Title: Proteins secreted by human stem cells from exfoliated deciduous teeth into serum-free medium (1 to 353 of 2120)

Stem cells from human exfoliated deciduous teeth (SHED) are mesenchymal stromal cells taken from the pulp of shed baby teeth. Cells from separate donors were washed and incubated in serum-free DMEM for 48 hours. The conditioned medium was then cleared, concentrated and analysed by label-free mass spectrometry to describe what these cells release.

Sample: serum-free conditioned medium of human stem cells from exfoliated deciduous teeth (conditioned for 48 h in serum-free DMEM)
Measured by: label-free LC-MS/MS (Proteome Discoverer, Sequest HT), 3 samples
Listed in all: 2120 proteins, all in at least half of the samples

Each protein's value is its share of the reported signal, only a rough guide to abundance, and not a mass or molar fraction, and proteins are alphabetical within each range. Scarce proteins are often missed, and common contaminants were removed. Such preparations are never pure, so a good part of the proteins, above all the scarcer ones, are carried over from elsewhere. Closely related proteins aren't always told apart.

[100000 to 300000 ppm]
Collagen alpha-2(I) chain (COL1A2) [P08123].

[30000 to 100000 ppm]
Collagen alpha-1(I) chain (COL1A1) [P02452]; Collagen alpha-1(VI) chain (COL6A1) [P12109]; Fibronectin (FN1) [P02751]; Insulin-like growth factor-binding protein 7 (IGFBP7) [Q16270]; SPARC (SPARC) [P09486].

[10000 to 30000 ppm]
Biglycan (BGN) [P21810]; Collagen alpha-1(XII) chain (COL12A1) [Q99715]; Collagen alpha-2(IV) chain (COL4A2) [P08572]; Collagen alpha-2(VI) chain (COL6A2) [P12110]; Collagen alpha-3(VI) chain (COL6A3) [P12111]; Fibrillin-1 (FBN1) [P35555]; Filamin-A (FLNA) [P21333]; Follistatin-related protein 1 (FSTL1) [Q12841]; Latent-transforming growth factor beta-binding protein 1 (LTBP1) [Q14766]; Plasminogen activator inhibitor 1 (SERPINE1) [P05121]; Thrombospondin-1 (THBS1) [P07996]; Metalloproteinase inhibitor 1 (TIMP1) [P01033]; Vimentin (VIM) [P08670].

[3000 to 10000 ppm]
Aggrecan core protein (ACAN) [P16112]; Alpha-actinin-1 (ACTN1) [P12814]; Alpha-actinin-4 (ACTN4) [O43707]; Neuroblast differentiation-associated protein AHNAK (AHNAK) [Q09666]; Fructose-bisphosphate aldolase A (ALDOA) [P04075]; Annexin A2 (ANXA2) [P07355]; Beta-2-microglobulin (B2M) [P61769]; Complement C1r subcomponent (C1R) [P00736]; Complement C1s subcomponent (C1S) [P09871]; Collagen alpha-1(XIV) chain (COL14A1) [Q05707]; Collagen alpha-1(III) chain (COL3A1) [P02461]; Collagen alpha-1(IV) chain (COL4A1) [P02462]; Collagen alpha-1(V) chain (COL5A1) [P20908]; Collagen alpha-2(V) chain (COL5A2) [P05997].
Decorin (DCN) [P07585]; Fibulin-1 (FBLN1) [P23142]; Filamin-B (FLNB) [O75369]; Basement membrane-specific heparan sulfate proteoglycan core protein (HSPG2) [P98160]; Insulin-like growth factor-binding protein 4 (IGFBP4) [P22692]; Laminin subunit gamma-1 (LAMC1) [P11047]; L-lactate dehydrogenase A chain (LDHA) [P00338]; Galectin-1 (LGALS1) [P09382]; Galectin-3-binding protein (LGALS3BP) [Q08380]; Prelamin-A/C (LMNA) [P02545]; 72 kDa type IV collagenase (MMP2) [P08253]; Pentraxin-related protein PTX3 (PTX3) [P26022]; Peroxidasin homolog (PXDN) [Q92626]; Sulfhydryl oxidase 1 (QSOX1) [O00391].
Pigment epithelium-derived factor (SERPINF1) [P36955]; Transgelin (TAGLN) [Q01995]; Transforming growth factor-beta-induced protein ig-h3 (TGFBI) [Q15582]; Tropomyosin alpha-1 chain (TPM1) [P09493]; Tropomyosin alpha-4 chain (TPM4) [P67936]; Vinculin (VCL) [P18206].

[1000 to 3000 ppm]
Actin, aortic smooth muscle (ACTA2) [P62736]; Beta-actin-like protein 2 (ACTBL2) [Q562R1]; Adipocyte enhancer-binding protein 1 (AEBP1) [Q8IUX7]; Annexin A6 (ANXA6) [P08133]; Caldesmon (CALD1) [Q05682]; Calreticulin (CALR) [P27797]; Calumenin (CALU) [O43852]; Coiled-coil domain-containing protein 80 (CCDC80) [Q76M96]; Calsyntenin-1 (CLSTN1) [O94985]; Collagen alpha-3(V) chain (COL5A3) [P25940]; Collagen alpha-1(VIII) chain (COL8A1) [P27658]; Chondroitin sulfate proteoglycan 4 (CSPG4) [Q6UVK1]; Cystatin-C (CST3) [P01034]; Dickkopf-related protein 3 (DKK3) [Q9UBP4]; Extracellular matrix protein 1 (ECM1) [Q16610]; EGF-like repeat and discoidin I-like domain-containing protein 3 (EDIL3) [O43854]; Alpha-enolase (ENO1) [P06733]; (Bos taurus) similar to Complement C4-A precursor (ENSEMBL:ENSBTAP00000007350); (Bos taurus) similar to fibulin-1 C isoform 1 (ENSEMBL:ENSBTAP00000016046); (Bos taurus) 55 kDa protein (ENSEMBL:ENSBTAP00000018574); Fibrillin-2 (FBN2) [P35556]; Follistatin (FST) [P19883]; Glyceraldehyde-3-phosphate dehydrogenase (GAPDH) [P04406]; Gelsolin (GSN) [P06396].
Heat shock protein HSP 90-beta (HSP90AB1) [P08238]; Endoplasmin (HSP90B1) [P14625]; Endoplasmic reticulum chaperone BiP (HSPA5) [P11021]; Insulin-like growth factor-binding protein 2 (IGFBP2) [P18065]; Insulin-like growth factor-binding protein 5 (IGFBP5) [P24593]; Insulin-like growth factor-binding protein 6 (IGFBP6) [P24592]; Inhibin beta A chain (INHBA) [P08476]; Laminin subunit alpha-4 (LAMA4) [Q16363]; Laminin subunit beta-1 (LAMB1) [P07942]; Lysyl oxidase homolog 2 (LOXL2) [Q9Y4K0]; Prolow-density lipoprotein receptor-related protein 1 (LRP1) [Q07954]; Latent-transforming growth factor beta-binding protein 2 (LTBP2) [Q14767]; Lumican (LUM) [P51884]; Lactadherin (MFGE8) [Q08431]; Moesin (MSN) [P26038]; Myosin-9 (MYH9) [P35579]; Nidogen-1 (NID1) [P14543]; Nucleobindin-1 (NUCB1) [Q02818]; Protein disulfide-isomerase (P4HB) [P07237]; Procollagen C-endopeptidase enhancer 1 (PCOLCE) [Q15113]; Protein disulfide-isomerase A3 (PDIA3) [P30101]; Profilin-1 (PFN1) [P07737]; Pyruvate kinase PKM (PKM) [P14618]; Plectin (PLEC) [Q15149].
Procollagen-lysine,2-oxoglutarate 5-dioxygenase 1 (PLOD1) [Q02809]; Multifunctional procollagen lysine hydroxylase and glycosyltransferase LH3 (PLOD3) [O60568]; Periostin (POSTN) [Q15063]; Peptidyl-prolyl cis-trans isomerase A (PPIA) [P62937]; Peptidyl-prolyl cis-trans isomerase B (PPIB) [P23284]; Peroxiredoxin-1 (PRDX1) [Q06830]; (Bos taurus) similar to endopin 2B (REFSEQ:XP_001252647); Small ribosomal subunit protein uS3 (RPS3) [P23396]; Glia-derived nexin (SERPINE2) [P07093]; Serpin H1 (SERPINH1) [P50454]; Stanniocalcin-2 (STC2) [O76061]; Thrombospondin-2 (THBS2) [P35442]; Metalloproteinase inhibitor 2 (TIMP2) [P16035]; Transketolase (TKT) [P29401]; Triosephosphate isomerase (TPI1) [P60174]; Versican core protein (VCAN) [P13611]; 14-3-3 protein zeta/delta (YWHAZ) [P63104].

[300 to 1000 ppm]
Target of Nesh-SH3 (ABI3BP) [Q7Z7G0]; Actin-related protein 2 (ACTR2) [P61160]; Annexin A1 (ANXA1) [P04083]; Annexin A5 (ANXA5) [P08758]; Amyloid-beta precursor protein (APP) [P05067]; Rho GDP-dissociation inhibitor 1 (ARHGDIA) [P52565]; Tyrosine-protein kinase receptor UFO (AXL) [P30530]; Bone morphogenetic protein 1 (BMP1) [P13497]; Calmodulin-3 (CALM3) [P0DP25]; CCN family member 2 (CCN2) [P29279]; Endosialin (CD248) [Q9HCU0]; CD44 antigen (CD44) [P16070]; Complement factor H (CFH) [P08603].
Cofilin-1 (CFL1) [P23528]; C-type lectin domain family 11 member A (CLEC11A) [Q9Y240]; Tetranectin (CLEC3B) [P05452]; Clathrin heavy chain 1 (CLTC) [Q00610]; Clusterin (CLU) [P10909]; Collagen alpha-1(XVIII) chain (COL18A1) [P39060]; Collagen alpha-1(II) chain (COL2A1) [P02458]; Collagen alpha-3(IV) chain (COL4A3) [Q01955]; Collagen alpha-1(VII) chain (COL7A1) [Q02388]; Coronin-1C (CORO1C) [Q9ULV4]; Coactosin-like protein (COTL1) [Q14019]; Cysteine and glycine-rich protein 1 (CSRP1) [P21291]; Cathepsin B (CTSB) [P07858].
Cathepsin Z (CTSZ) [Q9UBR2]; Dystroglycan 1 (DAG1) [Q14118]; Destrin (DSTN) [P60981]; Elongation factor 1-alpha 1 (EEF1A1) [P68104]; Elongation factor 2 (EEF2) [P13639]; EGF-containing fibulin-like extracellular matrix protein 1 (EFEMP1) [Q12805]; EGF-containing fibulin-like extracellular matrix protein 2 (EFEMP2) [O95967]; Elastin (ELN) [P15502]; EMILIN-1 (EMILIN1) [Q9Y6C2]; Autotaxin (ENPP2) [Q13822]; (Bos taurus) 54 kDa protein (ENSEMBL:ENSBTAP00000018229); (Bos taurus) 47 kDa protein (ENSEMBL:ENSBTAP00000024462); (Bos taurus) similar to Pregnancy zone protein, partial (ENSEMBL:ENSBTAP00000037665).
Ezrin (EZR) [P15311]; Peptidyl-prolyl cis-trans isomerase FKBP10 (FKBP10) [Q96AY3]; Filamin-C (FLNC) [Q14315]; Fibromodulin (FMOD) [Q06828]; Rab GDP dissociation inhibitor beta (GDI2) [P50395]; Glucose-6-phosphate isomerase (GPI) [P06744]; Glutathione S-transferase P (GSTP1) [P09211]; Hemicentin-1 (HMCN1) [Q96RW7]; Heterogeneous nuclear ribonucleoprotein A1 (HNRNPA1) [P09651]; Heterogeneous nuclear ribonucleoproteins A2/B1 (HNRNPA2B1) [P22626]; Heat shock cognate 71 kDa protein (HSPA8) [P11142]; Heat shock protein beta-1 (HSPB1) [P04792]; 60 kDa heat shock protein, mitochondrial (HSPD1) [P10809].
Serine protease HTRA1 (HTRA1) [Q92743]; Ras GTPase-activating-like protein IQGAP1 (IQGAP1) [P46940]; Integrin beta-like protein 1 (ITGBL1) [O95965]; Laminin subunit beta-2 (LAMB2) [P55268]; LIM and SH3 domain protein 1 (LASP1) [Q14847]; L-lactate dehydrogenase B chain (LDHB) [P07195]; Legumain (LGMN) [Q99538]; Protein-lysine 6-oxidase (LOX) [P28300]; Microtubule-associated protein 1B (MAP1B) [P46821]; Mannan-binding lectin serine protease 1 (MASP1) [P48740]; Malate dehydrogenase, mitochondrial (MDH2) [P40926]; Macrophage migration inhibitory factor (MIF) [P14174]; Stromelysin-1 (MMP3) [P08254].
Myosin light polypeptide 6 (MYL6) [P60660]; Nucleolin (NCL) [P19338]; Nestin (NES) [P48681]; Nidogen-2 (NID2) [Q14112]; Nucleoside diphosphate kinase B (NME2) [P22392]; Nucleobindin-2 (NUCB2) [P80303]; Olfactomedin-like protein 2B (OLFML2B) [Q68BL8]; Olfactomedin-like protein 3 (OLFML3) [Q9NRN5]; Prolyl 3-hydroxylase 1 (P3H1) [Q32P28]; Pappalysin-1 (PAPPA) [Q13219]; Parkinson disease protein 7 (PARK7) [Q99497]; Phosphoglycerate mutase 1 (PGAM1) [P18669]; Phosphoglycerate kinase 1 (PGK1) [P00558].
Procollagen-lysine,2-oxoglutarate 5-dioxygenase 2 (PLOD2) [O00469]; Plastin-3 (PLS3) [P13797]; Prosaposin (PSAP) [P07602]; Reticulocalbin-1 (RCN1) [Q15293]; Reticulocalbin-3 (RCN3) [Q96D15]; (Bos taurus) similar to afamin (REFSEQ:XP_585019); Large ribosomal subunit protein uL1 (RPL10A) [P62906]; Ubiquitin-ribosomal protein eS31 fusion protein (RPS27A) [P62979]; Protein S100-A11 (S100A11) [P31949]; Protein S100-A4 (S100A4) [P26447]; Protein S100-A6 (S100A6) [P06703]; 45 kDa calcium-binding protein (SDF4) [Q9BRK5]; Plasma protease C1 inhibitor (SERPING1) [P05155].
SH3 domain-binding glutamic acid-rich-like protein 3 (SH3BGRL3) [Q9H299]; Spondin-2 (SPON2) [Q9BUD6]; Spectrin alpha chain, non-erythrocytic 1 (SPTAN1) [Q13813]; Spectrin beta chain, non-erythrocytic 1 (SPTBN1) [Q01082]; Serglycin (SRGN) [P10124]; Soluble scavenger receptor cysteine-rich domain-containing protein SSC5D (SSC5D) [A1L4H1]; Sushi, von Willebrand factor type A, EGF and pentraxin domain-containing protein 1 (SVEP1) [Q4LDE5]; Transgelin-2 (TAGLN2) [P37802]; Transaldolase (TALDO1) [P37837]; Transforming growth factor beta-2 proprotein (TGFB2) [P61812]; Talin-1 (TLN1) [Q9Y490]; Thymosin beta-4 (TMSB4X) [P62328]; Tenascin (TNC) [P24821].
Tenascin-X (TNXB) [P22105]; Translationally-controlled tumor protein (TPT1) [P13693]; Tubulin alpha-1A chain (TUBA1A) [Q71U36]; Tubulin beta-4B chain (TUBB4B) [P68371]; Thioredoxin (TXN) [P10599]; Thioredoxin domain-containing protein 5 (TXNDC5) [Q8NBS9]; Thioredoxin reductase 1, cytoplasmic (TXNRD1) [Q16881]; Ubiquitin carboxyl-terminal hydrolase isozyme L1 (UCHL1) [P09936]; Vasorin (VASN) [Q6EMK4]; WD repeat-containing protein 1 (WDR1) [O75083]; 14-3-3 protein beta/alpha (YWHAB) [P31946]; 14-3-3 protein epsilon (YWHAE) [P62258].

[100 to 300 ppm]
ATP-citrate synthase (ACLY) [P53396]; Actin-related protein 3 (ACTR3) [P61158]; Disintegrin and metalloproteinase domain-containing protein 10 (ADAM10) [O14672]; Disintegrin and metalloproteinase domain-containing protein 9 (ADAM9) [Q13443]; A disintegrin and metalloproteinase with thrombospondin motifs 7 (ADAMTS7) [Q9UKP4]; CD166 antigen (ALCAM) [Q13740]; Amyloid beta precursor like protein 2 (APLP2) [Q06481]; Actin-related protein 2/3 complex subunit 2 (ARPC2) [O15144]; Actin-related protein 2/3 complex subunit 4 (ARPC4) [P59998].
Beta-1,4-galactosyltransferase 1 (B4GALT1) [P15291]; Adenylyl cyclase-associated protein 1 (CAP1) [Q01518]; Collagen and calcium-binding EGF domain-containing protein 1 (CCBE1) [Q6UXH8]; CCN family member 1 (CCN1) [O00622]; CD109 antigen (CD109) [Q6YHK3]; Hsp90 co-chaperone Cdc37 (CDC37) [Q16543]; Cadherin-11 (CDH11) [P55287]; Cadherin-13 (CDH13) [P55290]; Cadherin-6 (CDH6) [P55285].
Complement factor D (CFD) [P00746]; Cofilin-2 (CFL2) [Q9Y281]; Chitinase-3-like protein 1 (CHI3L1) [P36222]; Carbohydrate sulfotransferase 3 (CHST3) [Q7LGC8]; Chloride intracellular channel protein 1 (CLIC1) [O00299]; Chloride intracellular channel protein 4 (CLIC4) [Q9Y696]; Cysteine-rich motor neuron 1 protein (CRIM1) [Q9NZV1]; Cystatin-B (CSTB) [P04080]; Collagen triple helix repeat-containing protein 1 (CTHRC1) [Q96CG8].
Cathepsin D (CTSD) [P07339]; Stromal cell-derived factor 1 (CXCL12) [P48061]; Cytokine-like protein 1 (CYTL1) [Q9NRR1]; Acyl-CoA-binding protein (DBI) [P07108]; Dihydropyrimidinase-related protein 2 (DPYSL2) [Q16555]; Elongation factor 1-gamma (EEF1G) [P26641]; Eukaryotic translation initiation factor 4E (EIF4E) [P06730]; Eukaryotic translation initiation factor 5A-1 (EIF5A) [P63241]; Endoplasmic reticulum resident protein 44 (ERP44) [Q9BS26].
Exostosin-1 (EXT1) [Q16394]; Exostosin-2 (EXT2) [Q93063]; Protein FAM3C (FAM3C) [Q92520]; Protocadherin Fat 1 (FAT1) [Q14517]; Fibulin-5 (FBLN5) [Q9UBX5]; Fermitin family homolog 2 (FERMT2) [Q96AC1]; Peptidyl-prolyl cis-trans isomerase FKBP1A (FKBP1A) [P62942]; Fascin (FSCN1) [Q16658]; Polypeptide N-acetylgalactosaminyltransferase 2 (GALNT2) [Q10471].
Polypeptide N-acetylgalactosaminyltransferase 5 (GALNT5) [Q7Z7M9]; Neutral alpha-glucosidase AB (GANAB) [Q14697]; Glycine--tRNA ligase (GARS1) [P41250]; 1,4-alpha-glucan-branching enzyme (GBE1) [Q04446]; Gamma-glutamyl hydrolase (GGH) [Q92820]; Lactoylglutathione lyase (GLO1) [Q04760]; Glypican-1 (GPC1) [P35052]; Gremlin-1 (GREM1) [O60565]; Histone H1.3 (H1-3) [P16402].
HLA class I histocompatibility antigen, C alpha chain (HLA-C) [P10321]; Heat shock protein HSP 90-alpha (HSP90AA1) [P07900]; Heat shock 70 kDa protein 1B (HSPA1B) [P0DMV9]; Heat shock 70 kDa protein 4 (HSPA4) [P34932]; Insulin-like growth factor-binding protein 3 (IGFBP3) [P17936]; Interleukin enhancer-binding factor 3 (ILF3) [Q12906]; Integrin alpha-2 (ITGA2) [P17301]; Integral membrane protein 2B (ITM2B) [Q9Y287]; Kynurenine--oxoglutarate transaminase 1 (KYAT1) [Q16773].
Laminin subunit alpha-2 (LAMA2) [P24043]; Galectin-3 (LGALS3) [P17931]; Mannosyl-oligosaccharide 1,2-alpha-mannosidase IA (MAN1A1) [P33908]; Microtubule-associated protein 4 (MAP4) [P27816]; Malate dehydrogenase, cytoplasmic (MDH1) [P40925]; Microfibril-associated glycoprotein 4 (MFAP4) [P55083]; Matrix-remodeling-associated protein 5 (MXRA5) [Q9NR99]; Matrix remodeling-associated protein 8 (MXRA8) [Q9BRK3]; Myeloid-derived growth factor (MYDGF) [Q969H8].
Myosin-11 (MYH11) [P35749]; Myosin regulatory light chain 12B (MYL12B) [O14950]; Nucleophosmin (NPM1) [P06748]; Neuropilin-1 (NRP1) [O14786]; Nuclear migration protein nudC (NUDC) [Q9Y266]; Polyadenylate-binding protein 1 (PABPC1) [P11940]; Inactive serine protease PAMR1 (PAMR1) [Q6UXH9]; Programmed cell death protein 6 (PDCD6) [O75340]; Platelet-derived growth factor receptor beta (PDGFRB) [P09619].
Protein disulfide-isomerase A4 (PDIA4) [P13667]; Protein disulfide-isomerase A6 (PDIA6) [Q15084]; PDZ and LIM domain protein 5 (PDLIM5) [Q96HC4]; Phosphatidylethanolamine-binding protein 1 (PEBP1) [P30086]; 6-phosphogluconolactonase (PGLS) [O95336]; Urokinase-type plasminogen activator (PLAU) [P00749]; Perilipin-3 (PLIN3) [O60664]; Podocan (PODN) [Q7Z5L7]; Peroxiredoxin-2 (PRDX2) [P32119].
Prolargin (PRELP) [P51888]; Glucosidase 2 subunit beta (PRKCSH) [P14314]; Serine protease 23 (PRSS23) [O95084]; Phosphoserine aminotransferase (PSAT1) [Q9Y617]; Proteasome subunit alpha type-1 (PSMA1) [P25786]; Proteasome subunit alpha type-6 (PSMA6) [P60900]; 26S proteasome non-ATPase regulatory subunit 11 (PSMD11) [O00231]; Receptor-type tyrosine-protein phosphatase kappa (PTPRK) [Q15262]; Poly(U)-binding-splicing factor PUF60 (PUF60) [Q9UHX1].
(Bos taurus) IGHM protein (Q1RMK2); UV excision repair protein RAD23 homolog B (RAD23B) [P54727]; Ribonuclease 4 (RNASE4) [P34096]; Large ribosomal subunit protein uL18 (RPL5) [P46777]; Syndecan-2 (SDC2) [P34741]; Serpin B6 (SERPINB6) [P35237]; Superoxide dismutase [Cu-Zn] (SOD1) [P00441]; Heterogeneous nuclear ribonucleoprotein Q (SYNCRIP) [O60506]; Tubulin-specific chaperone A (TBCA) [O75347].
Thrombospondin-3 (THBS3) [P49746]; Thymosin beta-10 (TMSB10) [P63313]; Tropomyosin alpha-3 chain (TPM3) [P06753]; Tripeptidyl-peptidase 1 (TPP1) [O14773]; Ubiquitin-conjugating enzyme E2 Z (UBE2Z) [Q9H832]; UTP--glucose-1-phosphate uridylyltransferase (UGP2) [Q16851]; Transitional endoplasmic reticulum ATPase (VCP) [P55072]; Vascular endothelial growth factor C (VEGFC) [P49767]; Vitrin (VIT) [Q6UXI7].
Xylosyltransferase 1 (XYLT1) [Q86Y38]; Zyxin (ZYX) [Q15942].

Collagens I, III, V, VI, XII and XIV dominate, joined by the basement-membrane collagens IV (COL4A1, COL4A2) and perlecan (HSPG2). Other prominent proteins are the matricellular proteins SPARC, thrombospondin-1 and IGFBP7, and the cartilage proteoglycan aggrecan. Cytoskeletal proteins such as vimentin, filamins and transgelin also appear, which suggests some release of cell contents.